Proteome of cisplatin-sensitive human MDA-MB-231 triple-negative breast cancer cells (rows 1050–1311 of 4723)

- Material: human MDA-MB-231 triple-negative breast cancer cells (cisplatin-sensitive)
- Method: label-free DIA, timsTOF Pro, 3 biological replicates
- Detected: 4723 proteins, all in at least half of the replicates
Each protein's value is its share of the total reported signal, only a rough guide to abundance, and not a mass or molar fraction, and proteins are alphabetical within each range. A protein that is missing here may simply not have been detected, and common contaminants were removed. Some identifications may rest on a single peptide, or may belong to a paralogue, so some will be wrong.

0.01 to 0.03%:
- AACS (Acetoacetyl-CoA synthetase) [Q86V21]
- ACACB (Acetyl-CoA carboxylase 2) [O00763]
- ACADL (Long-chain specific acyl-CoA dehydrogenase, mitochondrial) [P28330]
- ACADS (Short-chain specific acyl-CoA dehydrogenase, mitochondrial) [P16219]
- ACIN1 (Apoptotic chromatin condensation inducer in the nucleus) [Q9UKV3]
- ACLY (ATP-citrate synthase) [P53396]
- ACO1 (Cytoplasmic aconitate hydratase) [P21399]
- ACOT2/ACOT1 (Acyl-coenzyme A thioesterase 2, mitochondrial) [P49753]
- ACOT7 (Cytosolic acyl coenzyme A thioester hydrolase) [O00154]
- ADSS1 (Adenylosuccinate synthetase isozyme 1) [Q8N142]
- AIMP2 (Aminoacyl tRNA synthase complex-interacting multifunctional protein 2) [Q13155]
- AIP (AH receptor-interacting protein) [O00170]
- AKR1B15 (Aldo-keto reductase family 1 member B15) [C9JRZ8]
- AKR1C2 (Aldo-keto reductase family 1 member C2) [P52895]
- AKR1E2 (1,5-anhydro-D-fructose reductase) [Q96JD6]
- ALCAM (CD166 antigen) [Q13740]
- ALDH1L2 (Mitochondrial 10-formyltetrahydrofolate dehydrogenase) [Q3SY69]
- AMPD3 (AMP deaminase 3) [Q01432]
- ANXA4 (Annexin A4) [P09525]
- AP1B1 (AP-1 complex subunit beta-1) [Q10567]
- ARHGAP1 (Rho GTPase-activating protein 1) [Q07960]
- ARL2 (ADP-ribosylation factor-like protein 2) [P36404]
- ASCC3 (Activating signal cointegrator 1 complex subunit 3) [Q8N3C0]
- ASH2L (Set1/Ash2 histone methyltransferase complex subunit ASH2) [Q9UBL3]
- ATP6V0A1 (V-type proton ATPase 116 kDa subunit a 1) [Q93050]
- ATP6V1C1 (V-type proton ATPase subunit C 1) [P21283]
- ATP6V1H (V-type proton ATPase subunit H) [Q9UI12]
- BAG2 (BAG family molecular chaperone regulator 2) [O95816]
- BAZ1B (Tyrosine-protein kinase BAZ1B) [Q9UIG0]
- BCAS2 (Pre-mRNA-splicing factor SPF27) [O75934]
- BICD2 (Protein bicaudal D homolog 2) [Q8TD16]
- BOP1 (Ribosome biogenesis protein BOP1) [Q14137]
- BTF3 (Transcription factor BTF3) [P20290]
- BUD31 (Protein BUD31 homolog) [P41223]
- CAMK2D (Calcium/calmodulin-dependent protein kinase type II subunit delta) [Q13557]
- CAPN1 (Calpain-1 catalytic subunit) [P07384]
- CAPN6 (Calpain-6) [Q9Y6Q1]
- CCAR1 (Cell division cycle and apoptosis regulator protein 1) [Q8IX12]
- CELF2 (CUGBP Elav-like family member 2) [O95319]
- CEPT1 (Choline/ethanolaminephosphotransferase 1) [Q9Y6K0]
- CFDP1 (Craniofacial development protein 1) [Q9UEE9]
- CHD4 (Chromodomain-helicase-DNA-binding protein 4) [Q14839]
- CHMP4B (Charged multivesicular body protein 4b) [Q9H444]
- CISD2 (CDGSH iron-sulfur domain-containing protein 2) [Q8N5K1]
- CKAP5 (Cytoskeleton-associated protein 5) [Q14008]
- CLINT1 (Clathrin interactor 1) [Q14677]
- COL1A2 (Collagen alpha-2(I) chain) [P08123]
- COPS6 (COP9 signalosome complex subunit 6) [Q7L5N1]
- COPS8 (COP9 signalosome complex subunit 8) [Q99627]
- CPSF6 (Cleavage and polyadenylation specificity factor subunit 6) [Q16630]
- CRK (Adapter molecule crk) [P46108]
- CRYZ (Quinone oxidoreductase) [Q08257]
- CSTF2 (Cleavage stimulation factor subunit 2) [P33240]
- CTBP1 (C-terminal-binding protein 1) [Q13363]
- CTNND1 (Catenin delta-1) [O60716]
- CTSW (Cathepsin W) [P56202]
- CUL1 (Cullin-1) [Q13616]
- CWC15 (Spliceosome-associated protein CWC15 homolog) [Q9P013]
- CYB5A (Cytochrome b5) [P00167]
- CYFIP1 (Cytoplasmic FMR1-interacting protein 1) [Q7L576]
- DCPS (m7GpppX diphosphatase) [Q96C86]
- DCTN3 (Dynactin subunit 3) [O75935]
- DDR1 (Epithelial discoidin domain-containing receptor 1) [Q08345]
- DDX18 (ATP-dependent RNA helicase DDX18) [Q9NVP1]
- DDX19A/DDX19B (ATP-dependent RNA helicase DDX19A) [Q9NUU7]
- DDX23 (Probable ATP-dependent RNA helicase DDX23) [Q9BUQ8]
- DERL1 (Derlin-1) [Q9BUN8]
- DHCR7 (7-dehydrocholesterol reductase) [Q9UBM7]
- DHPS (Deoxyhypusine synthase) [P49366]
- DHRS1 (Dehydrogenase/reductase SDR family member 1) [Q96LJ7]
- DNAJB11 (DnaJ homolog subfamily B member 11) [Q9UBS4]
- DNM1L (Dynamin-1-like protein) [O00429]
- DPYSL4 (Dihydropyrimidinase-related protein 4) [O14531]
- DRG1 (Developmentally-regulated GTP-binding protein 1) [Q9Y295]
- EHD2 (EH domain-containing protein 2) [Q9NZN4]
- EIF6 (Eukaryotic translation initiation factor 6) [P56537]
- EMC1 (ER membrane protein complex subunit 1) [Q8N766]
- ENY2 (Transcription and mRNA export factor ENY2) [Q9NPA8]
- ERLIN2 (Erlin-2) [O94905]
- FAF2 (FAS-associated factor 2) [Q96CS3]
- FAM50A (Protein FAM50A) [Q14320]
- FAR1 (Fatty acyl-CoA reductase 1) [Q8WVX9]
- FIP1L1 (Pre-mRNA 3'-end-processing factor FIP1) [Q6UN15]
- FTSJ3 (pre-rRNA 2'-O-ribose RNA methyltransferase FTSJ3) [Q8IY81]
- FXR1 (RNA-binding protein FXR1) [P51114]
- GLRX3 (Glutaredoxin-3) [O76003]
- GLS (Glutaminase kidney isoform, mitochondrial) [O94925]
- GLTP (Glycolipid transfer protein) [Q9NZD2]
- GMDS (GDP-mannose 4,6 dehydratase) [O60547]
- GMFB (Glia maturation factor beta) [P60983]
- GNS (N-acetylglucosamine-6-sulfatase) [P15586]
- GPD2 (Glycerol-3-phosphate dehydrogenase, mitochondrial) [P43304]
- GPT (Alanine aminotransferase 1) [P24298]
- GPX8 (Probable glutathione peroxidase 8) [Q8TED1]
- GSK3B (Glycogen synthase kinase-3 beta) [P49841]
- GTF2I (General transcription factor II-I) [P78347]
- H2AC11/H2AC7/H2AC20/… (Histone H2A type 1) [P0C0S8]
- HAS1 (Hyaluronan synthase 1) [Q92839]
- HCFC1 (Host cell factor 1) [P51610]
- HNRNPA0 (Heterogeneous nuclear ribonucleoprotein A0) [Q13151]
- HSD17B8 ((3R)-3-hydroxyacyl-CoA dehydrogenase) [Q92506]
- IMMT (MICOS complex subunit MIC60) [Q16891]
- ISOC1 (Isochorismatase domain-containing protein 1) [Q96CN7]
- KIF2A (Kinesin-like protein KIF2A) [O00139]
- KLC1 (Kinesin light chain 1) [Q07866]
- KPNA2 (Importin subunit alpha-1) [P52292]
- KPNA6 (Importin subunit alpha-7) [O60684]
- LACTB2 (Endoribonuclease LACTB2) [Q53H82]
- LAMB3 (Laminin subunit beta-3) [Q13751]
- LETM1 (Mitochondrial proton/calcium exchanger protein) [O95202]
- LIG1 (DNA ligase 1) [P18858]
- LIMS1 (LIM and senescent cell antigen-like-containing domain protein 1) [P48059]
- LMNB2 (Lamin-B2) [Q03252]
- LRPPRC (Leucine-rich PPR motif-containing protein, mitochondrial) [P42704]
- LRRC47 (Leucine-rich repeat-containing protein 47) [Q8N1G4]
- LRRFIP2 (Leucine-rich repeat flightless-interacting protein 2) [Q9Y608]
- LSM14A (Protein LSM14 homolog A) [Q8ND56]
- M6PR (Cation-dependent mannose-6-phosphate receptor) [P20645]
- MAK16 (Protein MAK16 homolog) [Q9BXY0]
- MAPK14 (Mitogen-activated protein kinase 14) [Q16539]
- MAPK3 (Mitogen-activated protein kinase 3) [P27361]
- MEMO1 (Protein MEMO1) [Q9Y316]
- METAP1 (Methionine aminopeptidase 1) [P53582]
- MLEC (Malectin) [Q14165]
- MMP14 (Matrix metalloproteinase-14) [P50281]
- MOB1B/MOB1A (MOB kinase activator 1B) [Q7L9L4]
- MOB4 (MOB-like protein phocein) [Q9Y3A3]
- MPP1 (55 kDa erythrocyte membrane protein) [Q00013]
- MRPL34 (Large ribosomal subunit protein bL34m) [Q9BQ48]
- MSH2 (DNA mismatch repair protein Msh2) [P43246]
- MSH3 (DNA mismatch repair protein Msh3) [P20585]
- MT-CO1 (Cytochrome c oxidase subunit 1) [P00395]
- MTDH (Protein LYRIC) [Q86UE4]
- MTX1 (Metaxin-1) [Q13505]
- NAA10 (N-alpha-acetyltransferase 10) [P41227]
- NCAPD2 (Condensin complex subunit 1) [Q15021]
- NCLN (BOS complex subunit NCLN) [Q969V3]
- NDUFC2 (NADH dehydrogenase [ubiquinone] 1 subunit C2) [O95298]
- NDUFS3 (NADH dehydrogenase [ubiquinone] iron-sulfur protein 3, mitochondrial) [O75489]
- NEXN (Nexilin) [Q0ZGT2]
- NFATC4 (Nuclear factor of activated T-cells, cytoplasmic 4) [Q14934]
- NPEPPS (Puromycin-sensitive aminopeptidase) [P55786]
- NSF (Vesicle-fusing ATPase) [P46459]
- NT5C2 (Cytosolic purine 5'-nucleotidase) [P49902]
- NUDT21 (Cleavage and polyadenylation specificity factor subunit 5) [O43809]
- NUMA1 (Nuclear mitotic apparatus protein 1) [Q14980]
- NUP98 (Nuclear pore complex protein Nup98-Nup96) [P52948]
- OXSR1 (Serine/threonine-protein kinase OSR1) [O95747]
- PACSIN2 (Protein kinase C and casein kinase substrate in neurons protein 2) [Q9UNF0]
- PAIP1 (Polyadenylate-binding protein-interacting protein 1) [Q9H074]
- PC (Pyruvate carboxylase, mitochondrial) [P11498]
- PCBD1 (Pterin-4-alpha-carbinolamine dehydratase) [P61457]
- PCYOX1L (Prenylcysteine oxidase 1-like) [Q8NBM8]
- PDCD6 (Programmed cell death protein 6) [O75340]
- PDE2A (cGMP-dependent 3',5'-cyclic phosphodiesterase) [O00408]
- PDLIM5 (PDZ and LIM domain protein 5) [Q96HC4]
- PDLIM7 (PDZ and LIM domain protein 7) [Q9NR12]
- PEPD (Xaa-Pro dipeptidase) [P12955]
- PES1 (Pescadillo homolog) [O00541]
- PFDN6 (Prefoldin subunit 6) [O15212]
- PGAM5 (Serine/threonine-protein phosphatase PGAM5, mitochondrial) [Q96HS1]
- PGLS (6-phosphogluconolactonase) [O95336]
- PGRMC1 (Membrane-associated progesterone receptor component 1) [O00264]
- PITRM1 (Presequence protease, mitochondrial) [Q5JRX3]
- PLCB3 (1-phosphatidylinositol 4,5-bisphosphate phosphodiesterase beta-3) [Q01970]
- PMS2P1 (Putative postmeiotic segregation increased 2-like protein 1) [A4D2B8]
- PNN (Pinin) [Q9H307]
- POLD1 (DNA polymerase delta catalytic subunit) [P28340]
- POLE3 (DNA polymerase epsilon subunit 3) [Q9NRF9]
- POLR2F (DNA-directed RNA polymerases I, II, and III subunit RPABC2) [P61218]
- PPA1 (Inorganic pyrophosphatase) [Q15181]
- PPP5C (Serine/threonine-protein phosphatase 5) [P53041]
- PRAF2 (PRA1 family protein 2) [O60831]
- PRKAA1 (5'-AMP-activated protein kinase catalytic subunit alpha-1) [Q13131]
- PRKAG1 (5'-AMP-activated protein kinase subunit gamma-1) [P54619]
- PRKAR1A (cAMP-dependent protein kinase type I-alpha regulatory subunit) [P10644]
- PRPF40A (Pre-mRNA-processing factor 40 homolog A) [O75400]
- PSMD12 (26S proteasome non-ATPase regulatory subunit 12) [O00232]
- PSMD9 (26S proteasome non-ATPase regulatory subunit 9) [O00233]
- PTBP3 (Polypyrimidine tract-binding protein 3) [O95758]
- PTPN11 (Tyrosine-protein phosphatase non-receptor type 11) [Q06124]
- PUM3 (Pumilio homolog 3) [Q15397]
- PYCR3 (Pyrroline-5-carboxylate reductase 3) [Q53H96]
- PYGB (Glycogen phosphorylase, brain form) [P11216]
- RAP1BL/RAP1B (Ras-related protein Rap-1b-like protein) [A6NIZ1]
- RAP2A (Ras-related protein Rap-2a) [P10114]
- RAVER1 (Ribonucleoprotein PTB-binding 1) [Q8IY67]
- RBM28 (RNA-binding protein 28) [Q9NW13]
- RBM3 (RNA-binding protein 3) [P98179]
- RELA (Transcription factor p65) [Q04206]
- RENBP (N-acylglucosamine 2-epimerase) [P51606]
- RFC2 (Replication factor C subunit 2) [P35250]
- RFC5 (Replication factor C subunit 5) [P40937]
- RHOC (Rho-related GTP-binding protein RhoC) [P08134]
- RPA2 (Replication protein A 32 kDa subunit) [P15927]
- RPL39/RPL39P5 (Large ribosomal subunit protein eL39) [P62891]
- RPS6KA3 (Ribosomal protein S6 kinase alpha-3) [P51812]
- RRAS (Ras-related protein R-Ras) [P10301]
- RRM2 (Ribonucleoside-diphosphate reductase subunit M2) [P31350]
- RRS1 (Ribosome biogenesis regulatory protein homolog) [Q15050]
- RSU1 (Ras suppressor protein 1) [Q15404]
- SAE1 (SUMO-activating enzyme subunit 1) [Q9UBE0]
- SDHB (Succinate dehydrogenase [ubiquinone] iron-sulfur subunit, mitochondrial) [P21912]
- SEC24C (Protein transport protein Sec24C) [P53992]
- SEPHS1 (Selenide, water dikinase 1) [P49903]
- SGO2 (Shugoshin 2) [Q562F6]
- SH3GLB1 (Endophilin-B1) [Q9Y371]
- SLC1A5 (Neutral amino acid transporter B(0)) [Q15758]
- SLC25A1 (Tricarboxylate transport protein, mitochondrial) [P53007]
- SLC25A11 (Mitochondrial 2-oxoglutarate/malate carrier protein) [Q02978]
- SLC25A12 (Electrogenic aspartate/glutamate antiporter SLC25A12, mitochondrial) [O75746]
- SMC1A (Structural maintenance of chromosomes protein 1A) [Q14683]
- SMC2 (Structural maintenance of chromosomes protein 2) [O95347]
- SNRPD1 (Small nuclear ribonucleoprotein Sm D1) [P62314]
- SNW1 (SNW domain-containing protein 1) [Q13573]
- SNX27 (Sorting nexin-27) [Q96L92]
- SNX6 (Sorting nexin-6) [Q9UNH7]
- SPAG9 (C-Jun-amino-terminal kinase-interacting protein 4) [O60271]
- SRP68 (Signal recognition particle subunit SRP68) [Q9UHB9]
- SRPK2 (SRSF protein kinase 2) [P78362]
- SRPRA (Signal recognition particle receptor subunit alpha) [P08240]
- STOML2 (Stomatin-like protein 2, mitochondrial) [Q9UJZ1]
- SUPT5H (Transcription elongation factor SPT5) [O00267]
- TBL1X (F-box-like/WD repeat-containing protein TBL1X) [O60907]
- TCOF1 (Treacle protein) [Q13428]
- TECR (Very-long-chain enoyl-CoA reductase) [Q9NZ01]
- THOP1 (Thimet oligopeptidase) [P52888]
- TIPRL (TIP41-like protein) [O75663]
- TJP1 (Tight junction protein 1) [Q07157]
- TMEM11 (Transmembrane protein 11, mitochondrial) [P17152]
- TMEM167A (Protein kish-A) [Q8TBQ9]
- TMEM63A (Mechanosensitive cation channel TMEM63A) [O94886]
- TMX2 (Thioredoxin-related transmembrane protein 2) [Q9Y320]
- TOMM20 (Mitochondrial import receptor subunit TOM20 homolog) [Q15388]
- TPM4 (Tropomyosin alpha-4 chain) [P67936]
- TPP2 (Tripeptidyl-peptidase 2) [P29144]
- TPR (Nucleoprotein TPR) [P12270]
- TRIM33 (E3 ubiquitin-protein ligase TRIM33) [Q9UPN9]
- TRNT1 (CCA tRNA nucleotidyltransferase 1, mitochondrial) [Q96Q11]
- TSFM (Elongation factor Ts, mitochondrial) [P43897]
- TSR1 (Pre-rRNA-processing protein TSR1 homolog) [Q2NL82]
- U2SURP (U2 snRNP-associated SURP motif-containing protein) [O15042]
- UBA2 (SUMO-activating enzyme subunit 2) [Q9UBT2]
- UBAP2 (Ubiquitin-associated protein 2) [Q5T6F2]
- UBL4A (Ubiquitin-like protein 4A) [P11441]
- UBQLN2 (Ubiquilin-2) [Q9UHD9]
- UBXN1 (UBX domain-containing protein 1) [Q04323]
- USP15 (Ubiquitin carboxyl-terminal hydrolase 15) [Q9Y4E8]
- USP7 (Ubiquitin carboxyl-terminal hydrolase 7) [Q93009]
- VAMP8 (Vesicle-associated membrane protein 8) [Q9BV40]
- VKORC1 (Vitamin K epoxide reductase complex subunit 1) [Q9BQB6]
- VPS25 (Vacuolar protein-sorting-associated protein 25) [Q9BRG1]
- VPS26B (Vacuolar protein sorting-associated protein 26B) [Q4G0F5]
- VTA1 (Vacuolar protein sorting-associated protein VTA1 homolog) [Q9NP79]
- WBP11 (WW domain-binding protein 11) [Q9Y2W2]
- WDR77 (Methylosome protein WDR77) [Q9BQA1]
- XDH (Xanthine dehydrogenase/oxidase) [P47989]
- XPNPEP1 (Xaa-Pro aminopeptidase 1) [Q9NQW7]
- ZMPSTE24 (CAAX prenyl protease 1 homolog) [O75844]
- ZNF326 (DBIRD complex subunit ZNF326) [Q5BKZ1]
- ZPR1 (Zinc finger protein ZPR1) [O75312]
- ZRANB2 (Zinc finger Ran-binding domain-containing protein 2) [O95218]